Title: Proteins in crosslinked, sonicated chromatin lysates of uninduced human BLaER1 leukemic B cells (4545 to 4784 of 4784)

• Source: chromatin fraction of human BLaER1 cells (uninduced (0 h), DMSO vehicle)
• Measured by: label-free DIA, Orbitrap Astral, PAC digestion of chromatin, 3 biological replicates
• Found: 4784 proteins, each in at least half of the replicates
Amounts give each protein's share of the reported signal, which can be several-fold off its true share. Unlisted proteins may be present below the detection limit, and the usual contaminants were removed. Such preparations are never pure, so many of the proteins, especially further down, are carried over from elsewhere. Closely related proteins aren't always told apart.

rank	symbol	abundance (ppm)	found in	usual location
4545	MTFR1	0.6	3/3	mitochondrion
4546	ZNF281	0.6	3/3	nucleus
4547	CTU1	0.6	2/3	cytoplasm
4548	CLPTM1L	0.6	2/3	endoplasmic reticulum
4549	NUMB	0.59	3/3	cell membrane and endosome membrane
4550	SHKBP1	0.59	2/3	lysosome
4551	KLC2	0.59	2/3	cytoplasm and cytoskeleton
4552	RIPK2	0.59	2/3	cytoplasm and cell membrane
4553	ZNF318	0.58	3/3	nucleus
4554	ING3	0.58	3/3	nucleus
4555	ABHD12	0.58	2/3	endoplasmic reticulum
4556	SELENON	0.57	2/3	endoplasmic reticulum
4557	FBXL18	0.57	2/3	
4558	DPH1	0.57	3/3	nucleus and cytoplasm
4559	JMJD1C	0.57	2/3	nucleus
4560	NUFIP1	0.57	2/3	nucleus
4561	ARFGEF2	0.56	3/3	cytoplasm and membrane
4562	NARF	0.56	3/3	nucleus
4563	ABHD11	0.55	2/3	mitochondrion
4564	DNAJC21	0.55	2/3	cytoplasm and nucleus
4565	CETN2	0.55	2/3	cytoplasm and cytoskeleton
4566	CHKA	0.55	2/3	cytoplasm and cytosol
4567	INPP5F	0.54	3/3	membrane and clathrin-coated pit
4568	RAD54L2	0.54	3/3	nucleus
4569	FASTKD1	0.54	2/3	mitochondrion
4570	WARS2	0.54	2/3	mitochondrion
4571	KIF23	0.54	2/3	nucleus and cytoplasm
4572	VMA22	0.54	3/3	endosome and lysosome
4573	BLTP3A	0.54	2/3	late endosome
4574	PREPL	0.54	2/3	cytoplasm and cytosol
4575	MRTFA	0.53	3/3	cytoplasm and nucleus
4576	SENP1	0.53	3/3	nucleus and cytoplasm
4577	PDLIM2	0.53	3/3	cytoplasm and nucleus
4578	JAK3	0.53	2/3	endomembrane system and cytoplasm
4579	GPATCH4	0.53	3/3	
4580	CDK19	0.52	3/3	cytoplasm and perinuclear region
4581	KANK1	0.52	3/3	cytoplasm and cell cortex
4582	ATL2	0.52	3/3	endoplasmic reticulum
4583	PRMT9	0.51	3/3	cytoplasm
4584	FAM169A	0.51	3/3	nucleus
4585	DLGAP4	0.51	3/3	membrane
4586	YRDC	0.51	3/3	cytoplasm and mitochondrion
4587	FSAF1	0.5	2/3	chromosome and nucleus
4588	TAF6L	0.5	3/3	nucleus
4589	ABCB8	0.5	3/3	mitochondrion
4590	LMTK2	0.5	3/3	membrane
4591	EPHX2	0.5	2/3	cytoplasm and peroxisome
4592	AFG2B	0.5	3/3	cytoplasm and cytoskeleton
4593	RERE	0.49	2/3	nucleus
4594	ARHGEF10	0.49	2/3	
4595	MBTD1	0.49	3/3	nucleus and chromosome
4596	HSD17B8	0.49	3/3	mitochondrion
4597	PUS7L	0.48	3/3	
4598	TFEB	0.48	3/3	nucleus and cytoplasm
4599	ZBTB2	0.48	2/3	nucleus
4600	RINT1	0.48	2/3	cytoplasm and endoplasmic reticulum
4601	FTSJ1	0.48	2/3	cytoplasm and nucleus
4602	CDK17	0.47	3/3	
4603	TRMT2A	0.47	3/3	cytoplasm and cytosol
4604	KIDINS220	0.47	3/3	membrane and late endosome
4605	CCDC50	0.47	2/3	cytoplasm
4606	ZHX1	0.47	3/3	nucleus
4607	TCEAL4	0.47	3/3	nucleus
4608	HACL1	0.47	3/3	peroxisome
4609	MPI	0.46	2/3	cytoplasm
4610	HIGD1A	0.46	3/3	mitochondrion
4611	PRDM2	0.46	3/3	nucleus
4612	GLA	0.46	2/3	lysosome
4613	TEX264	0.46	3/3	endoplasmic reticulum and cytoplasmic vesicle
4614	LTN1	0.46	3/3	cytoplasm and cytosol
4615	DNAJB14	0.46	3/3	endoplasmic reticulum and nucleus
4616	PAN2	0.45	3/3	cytoplasm and p-body
4617	CENPU	0.45	3/3	cytoplasm and nucleus
4618	LANCL2	0.45	3/3	nucleus and cytoplasm
4619	CAMSAP1	0.45	3/3	cytoplasm and cytoskeleton
4620	AHDC1	0.44	3/3	nucleus and chromosome
4621	CENPS	0.44	2/3	nucleus and chromosome
4622	ACSF3	0.43	2/3	mitochondrion
4623	JUNB	0.43	2/3	nucleus
4624	NCOA3	0.43	3/3	cytoplasm and nucleus
4625	RAD51C	0.43	3/3	nucleus and cytoplasm
4626	IVNS1ABP	0.43	3/3	cytoplasm and cytoskeleton
4627	NFIL3	0.43	3/3	nucleus
4628	CDK5RAP1	0.42	3/3	mitochondrion
4629	TGFBRAP1	0.42	3/3	cytoplasm and early endosome
4630	RMND5A	0.42	3/3	nucleus and nucleoplasm
4631	REPIN1	0.41	3/3	nucleus and cytoplasm
4632	RFX3	0.41	2/3	nucleus
4633	TAOK2	0.41	3/3	cytoplasmic vesicle membrane and cytoplasm
4634	GOLGA5	0.41	3/3	Golgi
4635	ABCB10	0.41	3/3	mitochondrion
4636	HSPA2	0.4	3/3	cytoplasm and cytoskeleton
4637	SLC15A4	0.4	3/3	lysosome and endosome membrane
4638	BCL11B	0.39	3/3	nucleus
4639	TMUB1	0.39	3/3	membrane and postsynaptic cell membrane
4640	DUSP12	0.39	3/3	nucleus and cytoplasm
4641	INPP5B	0.39	3/3	cytoplasm and cytosol
4642	RIPOR1	0.38	3/3	cytoplasm and Golgi
4643	KIF21A	0.38	3/3	cytoplasm and cytoskeleton
4644	MSANTD2	0.38	2/3	
4645	NSMCE4A	0.37	3/3	nucleus and chromosome
4646	TRIM4	0.37	3/3	cytoplasm
4647	ZNF93	0.37	2/3	nucleus
4648	PWWP2A	0.36	2/3	nucleus
4649	LIMK2	0.36	2/3	cytoplasm and cytoskeleton
4650	CASC3	0.36	3/3	cytoplasm and perinuclear region
4651	ATF7	0.36	3/3	nucleus and nucleoplasm
4652	KIF21B	0.35	2/3	cytoplasm and cytoskeleton
4653	MIER1	0.35	2/3	nucleus and cytoplasm
4654	SASS6	0.35	3/3	cytoplasm and cytoskeleton
4655	FNBP1L	0.35	3/3	cytoplasm and cytoskeleton
4656	RTN4IP1	0.35	3/3	mitochondrion
4657	CTTNBP2NL	0.35	2/3	cell projection and lamellipodium
4658	SPATS2	0.34	3/3	cytoplasm
4659	NT5C3A	0.34	3/3	cytoplasm and endoplasmic reticulum
4660	PDCD7	0.34	2/3	nucleus
4661	COQ5	0.34	3/3	mitochondrion
4662	MTIF2	0.33	3/3	mitochondrion
4663	ALKBH8	0.33	3/3	cytoplasm and nucleus
4664	IGF1R	0.33	2/3	cell membrane
4665	ACTR6	0.32	3/3	cytoplasm and cytoskeleton
4666	ATPAF1	0.32	3/3	mitochondrion
4667	IRAK1	0.32	2/3	cytoplasm and nucleus
4668	MSL2	0.32	3/3	nucleus and chromosome
4669	CEP78	0.31	2/3	cytoplasm and cytoskeleton
4670	YES1	0.31	3/3	cell membrane and cytoplasm
4671	MIDEAS	0.31	3/3	nucleus
4672	FOXJ3	0.31	2/3	nucleus
4673	SLC27A3	0.31	2/3	mitochondrion
4674	SIN3B	0.3	2/3	nucleus
4675	DPH5	0.3	2/3	
4676	TMED8	0.3	2/3	
4677	MAN2B1	0.3	2/3	lysosome
4678	HIRA	0.3	3/3	nucleus and pml body
4679	WDFY4	0.3	2/3	early endosome and endoplasmic reticulum
4680	FBXO45	0.3	2/3	secreted and postsynaptic cell membrane
4681	PARP2	0.3	3/3	nucleus and chromosome
4682	UBXN6	0.3	2/3	cytoplasm and cytosol
4683	WEE1	0.29	3/3	nucleus
4684	GAB2	0.29	2/3	cytoplasm and cell membrane
4685	EFNB1	0.29	2/3	cell membrane and membrane raft
4686	CDK14	0.29	3/3	cell membrane and cytoplasm
4687	NRIP1	0.29	3/3	nucleus
4688	SSBP3	0.29	3/3	nucleus
4689	HSP90AA4P	0.28	3/3	cytoplasm
4690	SLC30A1	0.28	2/3	cell membrane and basolateral cell membrane
4691	LPP	0.28	2/3	nucleus and cytoplasm
4692	ESRRA	0.27	3/3	nucleus and cytoplasm
4693	POLG	0.27	3/3	mitochondrion
4694	KIF18B	0.27	2/3	nucleus and cytoplasm
4695	NOL4L	0.26	2/3	
4696	SMTN	0.26	2/3	cytoplasm and cytoskeleton
4697	NDUFB7	0.26	2/3	mitochondrion
4698	PIK3C2A	0.26	2/3	cell membrane and cytoplasmic vesicle
4699	TIMM10	0.26	2/3	mitochondrion
4700	SMYD2	0.25	2/3	cytoplasm and cytosol
4701	LENG9	0.25	3/3	
4702	DCAF5	0.24	3/3	
4703	FSD1	0.24	3/3	cytoplasm and cytoskeleton
4704	SETD1A	0.24	2/3	nucleus and chromosome
4705	ASPSCR1	0.24	3/3	endomembrane system and endoplasmic reticulum
4706	MADD	0.24	2/3	cell membrane and cytoplasm
4707	STAT5A	0.24	2/3	cytoplasm and nucleus
4708	ACOT1	0.24	3/3	cytoplasm and cytosol
4709	DROSHA	0.24	2/3	nucleus and nucleolus
4710	DENND10/DENND10P1	0.24	3/3	late endosome
4711	PCCA	0.24	3/3	mitochondrion
4712	ELMO2	0.23	3/3	cytoplasm and cytosol
4713	SUFU	0.22	3/3	cytoplasm and nucleus
4714	PTCD1	0.22	3/3	mitochondrion
4715	DIAPH3	0.22	3/3	cytoplasm and nucleus
4716	ITPR3	0.22	3/3	endoplasmic reticulum and cytoplasmic vesicle
4717	N4BP2	0.22	3/3	cytoplasm
4718	SETD2	0.22	2/3	nucleus and chromosome
4719	ZFYVE16	0.21	2/3	cytoplasm and early endosome membrane
4720	ATP2A3	0.21	3/3	nucleus and endoplasmic reticulum
4721	TTC19	0.21	3/3	mitochondrion
4722	PATZ1	0.2	3/3	nucleus
4723	TENM3	0.2	2/3	cell membrane and cell projection
4724	HMG20B	0.2	3/3	nucleus and chromosome
4725	STOM	0.2	2/3	cell membrane and cytoplasm
4726	OSBPL1A	0.2	2/3	late endosome
4727	PLEKHO2	0.2	3/3	
4728	ITGA6	0.2	2/3	cell membrane
4729	SLC19A1	0.19	3/3	cell membrane and apical cell membrane
4730	EP300	0.19	3/3	cytoplasm and nucleus
4731	CPD	0.19	3/3	cell membrane
4732	NTHL1	0.17	2/3	nucleus and mitochondrion
4733	NFRKB	0.17	2/3	nucleus
4734	PEX3	0.17	3/3	peroxisome
4735	PHLPP1	0.17	2/3	cytoplasm and membrane
4736	TAF8	0.17	3/3	nucleus and cytoplasm
4737	KIAA1217	0.16	3/3	cytoplasm and cytoskeleton
4738	SNX11	0.16	3/3	cell membrane and endosome
4739	EXOC8	0.16	3/3	cytoplasm and perinuclear region
4740	PHYH	0.16	3/3	peroxisome
4741	MON1B	0.16	3/3	
4742	UBR3	0.16	2/3	membrane
4743	PLEKHA5	0.16	2/3	cytoplasm
4744	MGAT1	0.16	3/3	Golgi and cytoplasm
4745	LENG1	0.15	3/3	
4746	YY2	0.15	2/3	nucleus
4747	USP25	0.15	3/3	cytoplasm and nucleus
4748	ASB3	0.15	2/3	cytoplasm
4749	XIAP	0.15	3/3	cytoplasm and nucleus
4750	ARHGAP19	0.14	3/3	nucleus
4751	CLASRP	0.14	2/3	nucleus
4752	TNFRSF8	0.14	3/3	cell membrane and cytoplasm
4753	GTF2H4	0.13	2/3	nucleus
4754	NKAP	0.13	3/3	nucleus
4755	PIK3R2	0.13	2/3	
4756	POLR3K	0.13	2/3	nucleus
4757	GPAA1	0.13	2/3	endoplasmic reticulum
4758	TBC1D10B	0.12	3/3	cytoplasm and cell membrane
4759	PTPRK	0.12	2/3	cell junction and adherens junction
4760	VPS8	0.12	2/3	early endosome
4761	PCYOX1L	0.12	2/3	secreted
4762	SMCR8	0.12	2/3	cytoplasm and nucleus
4763	PANK2	0.11	3/3	mitochondrion and nucleus
4764	CABIN1	0.11	2/3	nucleus
4765	TXNRD2	0.11	3/3	mitochondrion
4766	SAMD4B	0.1	2/3	cytoplasm and nucleus
4767	BTBD2	0.1	3/3	cytoplasm
4768	ATP2C1	0.098	2/3	Golgi
4769	BARD1	0.096	2/3	nucleus
4770	GNAI1	0.09	2/3	nucleus and cytoplasm
4771	ELOVL1	0.084	3/3	endoplasmic reticulum
4772	CACUL1	0.082	2/3	
4773	PRKCH	0.079	2/3	cytoplasm
4774	ASPM	0.076	2/3	cytoplasm and cytoskeleton
4775	IGSF8	0.075	2/3	cell membrane
4776	TERF1	0.075	2/3	nucleus and cytoplasm
4777	DHODH	0.074	2/3	mitochondrion
4778	DNA2	0.074	3/3	nucleus and mitochondrion
4779	TDRD3	0.07	2/3	cytoplasm and nucleus
4780	FANCA	0.065	2/3	nucleus and cytoplasm
4781	PPOX	0.049	2/3	mitochondrion
4782	DAPK3	0.048	3/3	nucleus and pml body
4783	ATF2	0.038	2/3	nucleus and cytoplasm
4784	EMSY	0.027	2/3	nucleus